## IGHE – Immunoglobulin heavy constant epsilon in Homo sapiens [P01854]

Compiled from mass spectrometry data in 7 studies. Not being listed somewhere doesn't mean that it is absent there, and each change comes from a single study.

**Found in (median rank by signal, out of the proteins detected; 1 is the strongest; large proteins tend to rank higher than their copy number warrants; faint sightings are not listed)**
  skin mast cells [#430 of 2900 (1 study)]
  aortic valve [#800 of 3800 (1 study)]
  blood plasma [#340 of 510 (3 studies, 200 to 360)]
  adipose tissue mast cells [#1300 of 3000 (1 study)]
  skull [#2300 of 3300 (1 study)]

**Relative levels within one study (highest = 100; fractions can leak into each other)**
  U266 cells extracellular vesicles 100

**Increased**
  U266 EVs vs MM.1s EVs — extracellular vesicles from human U266 multiple myeloma cells vs extracellular vesicles from human MM.1s multiple myeloma cells — quantified only in U266 EVs (n=3)